== Homo sapiens UBE2E2, Ubiquitin-conjugating enzyme E2 E2 [Q96LR5] ==

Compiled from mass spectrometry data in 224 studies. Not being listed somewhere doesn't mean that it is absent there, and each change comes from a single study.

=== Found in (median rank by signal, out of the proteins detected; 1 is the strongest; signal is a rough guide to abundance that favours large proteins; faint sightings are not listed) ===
* MFM223 and MDA-MB-231 cells; no. 500 of 6900 (1 study)
* KCNR cells; no. 990 of 8700 (1 study)
* OPM-2 cells; no. 1200 of 8100 (1 study)
* MAST109 cells; no. 1400 of 8700 (1 study)
* Mast97 cells; no. 1400 of 8700 (1 study)
* H441 cells; no. 1400 of 7700 (2 studies, 1200 to 1600)
* iPSC-derived midbrain progenitor cells; no. 1300 of 6700 (1 study)
* NT2-D1 cells; no. 1200 of 5000 (1 study)
* lymphoma cell lines; no. 1700 of 9100 (1 study)
* LNCaP cells; no. 1400 of 6600 (3 studies, 500 to 3900)
* Flp-In 293 cells; no. 1600 of 7700 (1 study)
* 22Rv1 cells; no. 1300 of 5600 (4 studies, 620 to 2100)
* HCT-15 cells; no. 1400 of 5400 (1 study)
* PC-3 cells; no. 1600 of 7200 (6 studies, 830 to 2600)
* SW1990 cells; no. 1600 of 7000 (1 study)
* OV81.2 cells; no. 1700 of 7200 (1 study)
* trophectoderm-like cells; no. 1800 of 8600 (1 study)
* A549 cells; no. 1800 of 7500 (11 studies, middle half 1600 to 3000)
* EBC-1 cells; no. 1800 of 7100 (1 study)
* LP-1 cells; no. 2000 of 8100 (1 study)
* DLD-1 cells; no. 2100 of 8900 (3 studies, 1700 to 2300)
* frontal cortex; no. 1700 of 5500 (2 studies, 1500 to 1800)
* aortic smooth muscle cells; no. 1600 of 5300 (1 study)
* Kasumi-1 cells; no. 1400 of 4200 (3 studies, 1200 to 3000)
* RPMI-8226 cells; no. 1800 of 6200 (2 studies, 670 to 3000)
* induced pluripotent stem cells; no. 2100 of 7900 (8 studies, middle half 1100 to 3100)
* QBI-293 cells; no. 2000 of 7000 (1 study)
* induced neurons; no. 2300 of 8700 (2 studies, 1600 to 3000)
* microglia; no. 2100 of 7200 (1 study)
* A375R cells; no. 1900 of 5600 (1 study)
* SKM-1 cells; no. 1900 of 6000 (1 study)
* HEK293 cells; no. 2100 of 7200 (17 studies, middle half 1000 to 2700)
* A549 cells (Homo sapiens with Influenza A virus); no. 2100 of 7300 (2 studies, 1900 to 2400)
* JJN-3 cells; no. 2300 of 8400 (1 study)
* LX-2 cells; no. 2200 of 7300 (2 studies, 1200 to 3300)
* endometrium; no. 1700 of 4000 (1 study)
* OECM-1 cells; no. 2300 of 6700 (1 study)
* LN-18 cells; no. 1400 of 2300 (1 study)
* MCF10A cells; no. 2300 of 6300 (3 studies, 2100 to 3600)
* brain microvascular endothelial cells; no. 2200 of 5300 (3 studies, 1100 to 2300)
* MDA-MB-231 cells; no. 2400 of 6500 (10 studies, middle half 1400 to 3900)
* prostate cancer cells; no. 2700 of 8400 (2 studies, 1200 to 4200)
* OCI-AML2 cells; no. 2000 of 4400 (2 studies, 1100 to 3000)
* LNCaP AI cells; no. 2500 of 6700 (1 study)
* cultured cancer cells; no. 2900 of 8300 (1 study)
* IMR-90 cells; no. 2900 of 8500 (1 study)
* NCI-H929 cells; no. 3000 of 8500 (1 study)
* cholangiocytes; no. 2800 of 7500 (1 study)
* BT-474 cells; no. 3000 of 8000 (2 studies, 1800 to 4100)
* LM3 cells; no. 2400 of 5300 (1 study)
* HEL92.1.7 cells; no. 2600 of 5800 (1 study)
* U2OS cells; no. 2900 of 7200 (6 studies, 1100 to 4100)
* Ramos cells; no. 2300 of 4500 (3 studies, 2000 to 3400)
* granulosa cells; no. 2600 of 5700 (1 study)
* THP-1 cells; no. 2700 of 6100 (5 studies, 1900 to 4000)
* iPSC-derived macrophages; no. 3300 of 9100 (1 study)
* OCI-AML5 cells; no. 2700 of 5900 (1 study)
* bone marrow stromal stem cells; no. 2100 of 3700 (1 study)
* HT-29 cells; no. 3500 of 9400 (2 studies, 3000 to 3900)
* PANC-1 cells; no. 3200 of 8200 (2 studies, 2500 to 4000)
* OCI-AML3 cells; no. 2400 of 4500 (2 studies, 1500 to 3300)
* THP-1 macrophages; no. 2500 of 4900 (3 studies, 2400 to 2600)
* SET-2 cells; no. 2800 of 5900 (1 study)
* cancer cell lines; no. 3100 of 7300 (1 study)
* MM.1S cells; no. 2900 of 6400 (4 studies, 1100 to 4900)
* SH-SY5Y cells; no. 3200 of 7300 (8 studies, middle half 2300 to 3400)
* SIG-M5 cells; no. 2800 of 5800 (1 study)
* U-87 MG cells; no. 3200 of 7400 (1 study)
* ovarian tumor; no. 3600 of 8900 (1 study)
* 3D bone model; no. 2200 of 3300 (1 study)
* T-ALL cells; no. 3300 of 7500 (1 study)
* VCaP cells; no. 3000 of 6300 (2 studies, 2500 to 3600)
* tumor pericytes; no. 2800 of 5600 (1 study)
* OMM2.3 cells; no. 2200 of 3300 (1 study)
* NCI-H838 cells; no. 2200 of 3100 (1 study)
* LGG275 astrocytoma cells; no. 2800 of 5300 (1 study)
* LPS141 cells; no. 3200 of 6600 (1 study)
* PLB-985 cells; no. 3000 of 5900 (1 study)
* MM6 cells; no. 3000 of 5900 (1 study)
* RKO cells; no. 3400 of 7400 (1 study)
* Capan-2 cells; no. 2800 of 4900 (1 study)
* hematopoietic stem cells; no. 2300 of 3500 (1 study)
* OV231 cells; no. 3400 of 7200 (1 study)
* HCT116 cells; no. 3100 of 6100 (9 studies, middle half 2300 to 4200)
* intermediate monocytes; no. 2600 of 4100 (1 study)
* melanoma; no. 2800 of 4800 (1 study)
* imBMEP-A cells; no. 2400 of 3500 (1 study)
* breast tumor; no. 3000 of 5400 (2 studies, 2100 to 3900)
* EOL-1 cells; no. 3100 of 5900 (1 study)
* HPNE cells; no. 2900 of 4900 (1 study)
* HPAF-II cells; no. 2900 of 4900 (1 study)
* MOLM-13 cells; no. 3600 of 7600 (2 studies, 3500 to 3700)
* SD-1 cells; no. 3100 of 5700 (1 study)
* lentoid bodies; no. 3900 of 8700 (1 study)
* BLM cells; no. 3700 of 7700 (1 study)
* GAMG cells; no. 3600 of 7400 (1 study)
* kidney tubular epithelial cells; no. 4000 of 9200 (1 study)
* KG-1 cells; no. 3300 of 6000 (1 study)
* KG-1a cells; no. 3300 of 6000 (1 study)
* PL-21 cells; no. 3300 of 5700 (1 study)
* ME-1 cells; no. 3300 of 5800 (1 study)
* OVCAR-8 cells; no. 3400 of 6300 (2 studies, 2500 to 4300)
* MOLT-4 cells; no. 3400 of 6100 (1 study)
* AMO-1 cells; no. 3100 of 5300 (1 study)
* RS4;11 cells; no. 3300 of 5800 (1 study)
* Jurkat cells; no. 3800 of 7500 (5 studies, 2700 to 4700)
* Mono-Mac-6 cells; no. 3400 of 6000 (1 study)
* T cells; no. 2900 of 4400 (1 study)
* NB4 cells; no. 3400 of 6000 (1 study)
* Huh7 cells; no. 4200 of 9000 (2 studies, 1000 to 7300)
* SK-N-BE(2) cells; no. 3400 of 6000 (1 study)
* OVCAR-3 cells; no. 4200 of 8700 (2 studies, 3300 to 5000)
* NCI-H1975 cells; no. 4000 of 7900 (1 study)
* fibroblasts (Homo sapiens with Human betaherpesvirus 5); no. 3700 of 6900 (1 study)
* bladder cancer cell lines; no. 3200 of 4900 (1 study)
* KMS-34 cells; no. 3100 of 4700 (1 study)
* iPSC-derived microglia; no. 3700 of 6500 (1 study)
* monocyte-derived macrophages; no. 3500 of 5800 (1 study)
* telencephalic organoids; no. 3600 of 5900 (1 study)
* ARPE-19 cells; no. 3800 of 6600 (2 studies, 2000 to 5700)
* HepG2 cells; no. 4400 of 8700 (2 studies, 3500 to 5400)
* UT-7 cells; no. 3700 of 5900 (1 study)
* U-937 cells; no. 3700 of 5800 (1 study)
* T-REx-293 cells; no. 4000 of 7100 (2 studies, 2000 to 6000)
* testis; no. 3700 of 5700 (1 study)
* SK-MEL-147 cells; no. 4300 of 8000 (1 study)
* HaCaT cells; no. 4600 of 9000 (2 studies, 4300 to 5000)
* A431 cells; no. 4400 of 8000 (2 studies, 3900 to 4900)
* HUVEC; no. 4400 of 7900 (2 studies, 4300 to 4400)
* hippocampal graft (Homo sapiens with Mus musculus); no. 4300 of 7600 (1 study)
* A549-ACE2 cells (Homo sapiens with Severe acute respiratory syndrome-related coronavirus); no. 3700 of 5700 (1 study)
* ML-2 cells; no. 3800 of 5800 (1 study)
* A549-ACE2 cells (Homo sapiens with Severe acute respiratory syndrome coronavirus 2); no. 3700 of 5700 (1 study)
* MV4-11 cells; no. 4400 of 7700 (2 studies, 4200 to 4600)
* A549-ACE2 cells; no. 3800 of 5700 (1 study)
* HL-60 cells; no. 3900 of 5700 (1 study)
* MCF7 cells; no. 4400 of 7200 (5 studies, 1400 to 4900)
* leukemic stem/progenitor cells; no. 4600 of 7800 (1 study)
* NALM-6 cells; no. 4700 of 8100 (1 study)
* HUVEC-CS cells; no. 4000 of 5900 (1 study)
* colorectal cancer organoids; no. 4100 of 6200 (1 study)
* HFFF-TERT fibroblasts (Homo sapiens with Human betaherpesvirus 5); no. 4600 of 7800 (1 study)
* HMy2.C1R cells; no. 4600 of 7700 (1 study)
* NCI-H2030 cells; no. 4800 of 7900 (1 study)
* midbrain organoids; no. 4300 of 6300 (1 study)
* fibroblasts; no. 4500 of 6800 (1 study)
* pancreatic neuroendocrine neoplasm; no. 4600 of 7000 (1 study)
* LM2 cells; no. 4700 of 7100 (1 study)
* peripheral blood mononuclear cells; no. 4600 of 6600 (1 study)
* 1321N1 cells; no. 5900 of 11000 (1 study)
* prefrontal cortex; no. 5300 of 8500 (1 study)
* head and neck squamous cell carcinoma tumor; no. 5500 of 9200 (1 study)
* SK-MEL-2 cells; no. 5200 of 8000 (1 study)
* MDA-MB-468 cells; no. 6100 of 11000 (1 study)
* articular chondrocytes; no. 5000 of 7200 (1 study)
* cerebral organoids; no. 5300 of 7800 (1 study)

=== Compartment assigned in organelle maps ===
* cytosol; U2OS cells, HEK293 cells, SGBS preadipocytes, A549 cells

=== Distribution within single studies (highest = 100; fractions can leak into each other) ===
* BT-549 cells 100, HCC1187 cells 74, HCC1569 cells 66, HCC1937 cells 57, down to MCF7 cells 31
* BT-20 cells 100, MDA-MB-157 cells 92, HCC1143 cells 84, HCC38 cells 75, down to MCF7 cells 35
* BT-549 cells 100, HCC1599 cells 81, HCC1937 cells 56, SUM185PE cells 55, down to MDA-MB-468 cells 17
* SKM-1 cells 100, HEL92.1.7 cells 58, THP-1 cells 58, OCI-AML5 cells 56, down to MV4-11 cells 18
* REH cells 100, COG-LL-394h cells 98, 380 cells 82, NALM-6 cells 81, down to HPB-ALL cells 5
* HEK293T cells 100, CAL-33 cells 78, SK-N-AS cells 44, Jurkat cells 33
* U2OS cells 100, HEK293T cells 82, HCT116 cells 66, RPE1 cells 43
* LPS141 cells 100, BLM cells 90, NCI-H1975 cells 80, MCF7 cells 64, down to K562 cells 3
* SW1990 cells 100, MIA PaCa-2 cells 20, HPAC cells 15, AsPC-1 cells 11, down to PANC-1 cells 10
* fractions of neural stem cells: cytosol 100, whole 76, nucleus 41

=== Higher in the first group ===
* human 22Rv1 prostate cancer cells vs human RWPE-1 benign prostate epithelial cells | 22Rv1 prostate cancer cells vs benign RWPE-1 cells, both in MEM | 5.6-fold (n=3)
* human BT-549 breast cancer cells vs human MCF-10A breast epithelial cells | BT-549 triple-negative breast cancer cells vs non-tumorigenic MCF-10A cells | 2.7-fold (n=9)
* human CHLA-10 Ewing sarcoma cells with doxycycline-inducible EWSR1-FLI1 shRNA | doxycycline-induced EWSR1-FLI1 knockdown vs untreated | 2.5-fold (n=3)
* laser-microdissected epithelial cells from human fallopian tube lesions and high-grade serous carcinoma | invasive carcinoma vs FOXJ1-negative epithelium | 1.6-fold (n=6)
* patient-derived GNS166 glioma stem cells cultured as adherent neural stem cell cultures | 5 µM FRB44 vs untreated | 2.1-fold (n=4)
* human HEK293T cells | MG132 vs DMSO in cysteine-free medium | 1.9-fold (n=4)
* human induced pluripotent stem cells 201B7 vs human dermal fibroblasts HDF1388 in culture | iPSC 201B7 vs parental dermal fibroblasts | quantified only in iPSC (n=3)
* human K562 chronic myeloid leukemia cells and their imatinib-resistant derivative ImR | imatinib-resistant ImR vs parental K562, both drug-free | 5-fold (n=4)
* human LNCaP prostate cancer cells vs human RWPE-1 benign prostate epithelial cells | LNCaP prostate cancer cells vs benign RWPE-1 cells, both in MEM | 7-fold (n=3)
* human MDA-MB-231 breast cancer cells | WEHI-092 (10 µM, 24 h) vs DMSO | 1.7-fold (n=4)
* WHO grade I meningioma tumour tissue from patients | formalin-fixed paraffin-embedded vs fresh frozen preservation | 1.7-fold (n=8)
* primary human myotubes differentiated in culture from skeletal muscle myoblasts in serum-free medium | day 10 vs day 1 of differentiation, without IGF1 | 2.3-fold (n=4)
* human OCI-Ly18 diffuse large B cell lymphoma cells | EZH2 inhibitor vs DMSO | 1.7-fold (n=4)
* human PC3 prostate cancer cells vs human RWPE-1 benign prostate epithelial cells | PC3 prostate cancer cells vs benign RWPE-1 cells, both in MEM | 1.8-fold (n=3)

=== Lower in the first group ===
* human A375 melanoma cells | CR-1-31-B (10 nM, 36 h) vs DMSO | 1.7-fold (n=4)
* human HEK293T cells | cPDS vs untreated | 1.7-fold (n=5)
* human induced pluripotent stem cells undergoing hepatogenic differentiation | day 12 of hepatogenic differentiation vs day 0 undifferentiated | 2-fold (n=4)
* human Huh7 cells | 10 µM DUBTAC A1 (48 h) vs DMSO | 1.5-fold (n=3)
* human imBMEP-A immortalized bone marrow erythroid progenitor cells | day 7 vs day 0 of differentiation | 1.9-fold (n=8)
* proliferative early-passage human IMR90 lung fibroblasts | serum starvation (0.01% FBS, 1 day) vs complete medium | 1.7-fold (n=3)
* human iPSC-derived NGN2-induced glial-free excitatory neurons (igNeurons) differentiated from iPSCs | day 40 neurons vs undifferentiated iPSCs | 1.8-fold (n=3)
* human iPSC-derived cells carrying doxycycline-inducible NGN2, cultured feeder-free | day 14 of neuronal induction vs undifferentiated iPSCs | 1.8-fold (n=3)
* human Ff-I01 iPSCs differentiated into hepatocyte-like cells in 2D culture | day 4 of differentiation vs day 0 iPSCs | 3.2-fold (n=2)
* human Ff-I01 iPSCs differentiated into hepatocyte-like cells in 2D culture | day 7 of differentiation vs day 0 iPSCs | 4.1-fold (n=3)
* human Ff-I01 iPSCs differentiated into hepatocyte-like cells in 2D culture | day 9 of differentiation vs day 0 iPSCs | 4.6-fold (n=3)
* human Ff-I01 iPSCs differentiated into hepatocyte-like cells in 2D culture | day 11 of differentiation vs day 0 iPSCs | 5.3-fold (n=3); this study has 3 more such comparisons
* human Jurkat T cells | activation for 18 h vs unstimulated | 1.7-fold (n=3)
* human MCF10A cells | TGF-β1 (10 days) vs untreated | 1.4-fold (n=2)
* primary human myotubes differentiated in culture from skeletal muscle myoblasts in serum-free medium | IGF1 supplementation vs none, day 5 of differentiation | 2.8-fold (n=4)
* human NCI-H1944 lung adenocarcinoma cells | IFN-γ (48 h) vs no IFN-γ, both with negative control siRNA | 1.4-fold (n=3)
* human high-grade serous ovarian cancer cells | BCL2 inhibitor (72 h) vs DMSO | 2-fold (n=3)
* human PANC-1 pancreatic cancer cells | PRLX-93936 (500 nM, 10 h) vs DMSO | 1.6-fold (n=3)
* pancreatic cells differentiated in vitro from human embryonic stem cell line HUES8 | day 59 duct-like organoids vs day 13 pancreatic progenitors | 1.5-fold (n=3)
* human POE Ewing sarcoma cells with doxycycline-inducible EWSR1-FLI1 shRNA | doxycycline-induced EWSR1-FLI1 knockdown vs untreated | 1.6-fold (n=3)
* human SEM B-cell acute lymphoblastic leukemia cells carrying an auxin-inducible degron on CTCF | CTCF degradation by IAA (24 h) vs untreated | 2-fold (n=3)
* human SEM B-cell acute lymphoblastic leukemia cells carrying an auxin-inducible degron on CTCF | CTCF degradation by IAA (48 h) vs untreated | 2.7-fold (n=3)
* human SH-SY5Y neuroblastoma cells | retinoic acid in 10% FBS for 6 days vs undifferentiated | 2.1-fold (n=3)
* human SW620 colorectal adenocarcinoma cells vs human SW480 colorectal adenocarcinoma cells | SW620 vs SW480 cells | 1.3-fold (n=3)
* intact dorsal forebrain-enriched telencephalic organoids grown from human H9 embryonic stem cells | day 60 vs day 40 | 1.5-fold (n=3)

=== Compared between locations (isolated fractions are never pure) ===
* cortical brain tissue of healthy adult humans | isolated cerebral vessels vs bulk cortical tissue | 12-fold lower (n=4)
* Homo sapiens HEK293F cells | nuclear fraction vs cytoplasmic fraction | 1.7-fold lower (n=4)
* human HEK293T cells expressing cleavable epitope-tagged REEP5 | microsomes vs cell lysate | 1.6-fold lower (n=3)
* sorted cells of the IDH1-mutant astrocytoma-derived line LGG275 after growth factor withdrawal | CD44-negative GLAST-negative oligodendrocyte-like cells vs CD44-positive GLAST-positive astrocyte-like cells | 1.6-fold higher (n=3)
* human neural stem cells | nucleus vs whole cell input | 1.9-fold lower (n=4)
* human neural stem cells | nucleus vs cytosol | 2.3-fold lower (n=4)

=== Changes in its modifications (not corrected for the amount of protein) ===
* K52 acetylation (Q96LR5): human HAP1 cells | MS-275 (3 µM, 24 h) vs untreated | 1.4-fold higher (n=3)
* S11 phosphorylation (Q96LR5): human 59M ovarian cancer cells | CT45 siRNA vs control siRNA, untreated | 1.8-fold higher (n=4)
* S18 phosphorylation (Q96LR5): human RPE1 epithelial cells | DYRK1B-SFB overexpression (doxycycline, 36 h) vs DYRK1B control line | 1.3-fold lower (n=2)
* S19 phosphorylation (Q96LR5): human DLD-1 cells | 10% serum (10 min) vs untreated | 2.2-fold lower (n=4)